== EIF2B1, Translation initiation factor eIF2B subunit alpha in Bos taurus [Q0IIF2] ==

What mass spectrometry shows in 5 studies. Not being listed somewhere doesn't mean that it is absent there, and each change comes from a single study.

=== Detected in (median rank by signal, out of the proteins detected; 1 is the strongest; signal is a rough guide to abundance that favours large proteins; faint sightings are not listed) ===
- submandibular gland [rank 1100 of 3100 (1 study)]
- MDBK cells [rank 1500 of 3100 (1 study)]
- MDBK cells (Bos taurus with Caprine alphaherpesvirus 1) [rank 1500 of 3100 (1 study)]
- kidney [rank 2300 of 5200 (1 study)]
- arcuate nucleus [rank 2200 of 4300 (1 study)]
- myoblasts [rank 2400 of 4800 (1 study)]